**Cystathionine gamma-lyase (cth) in Danio rerio**

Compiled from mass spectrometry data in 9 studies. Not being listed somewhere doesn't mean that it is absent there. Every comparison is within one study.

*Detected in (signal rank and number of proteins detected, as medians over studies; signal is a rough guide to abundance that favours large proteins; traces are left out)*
testis | rank 80 of 1100 (1 study)
gastrointestinal tract | rank 190 of 1700 (1 study)
liver | rank 260 of 3000 (2 studies, 250 to 280)
larval trunk | rank 1000 of 5700 (1 study)
PAC2 cells | rank 1400 of 6400 (1 study)
sperm | rank 1300 of 4700 (1 study)
ventricle | rank 1900 of 5000 (1 study)
eye | rank 1500 of 2700 (1 study)
atrium | rank 2800 of 5300 (1 study)

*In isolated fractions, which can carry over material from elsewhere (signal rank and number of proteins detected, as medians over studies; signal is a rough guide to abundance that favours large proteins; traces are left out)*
lens, cortex | rank 340 of 1600 (1 study)
lens, nucleus | rank 420 of 1500 (1 study)

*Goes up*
bbs1 knockout vs wild type [whole eyes of adult zebrafish]: 2.5x (n=4)